== Hordeum vulgare M0WZU2 Uncharacterized protein ==

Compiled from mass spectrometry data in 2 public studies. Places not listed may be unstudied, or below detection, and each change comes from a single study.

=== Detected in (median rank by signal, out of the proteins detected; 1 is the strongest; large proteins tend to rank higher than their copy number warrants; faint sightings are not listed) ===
* shoot  rank 640 of 1800 (1 study)
* root  rank 700 of 1900 (1 study)
* root tip  rank 1000 of 3900 (1 study)

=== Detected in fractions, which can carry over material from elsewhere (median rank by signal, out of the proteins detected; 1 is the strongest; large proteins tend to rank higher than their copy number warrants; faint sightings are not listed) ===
* root tip, chromosome-depleted fraction  rank 550 of 4200 (1 study)
* root tip, chromosomes  rank 580 of 3400 (1 study)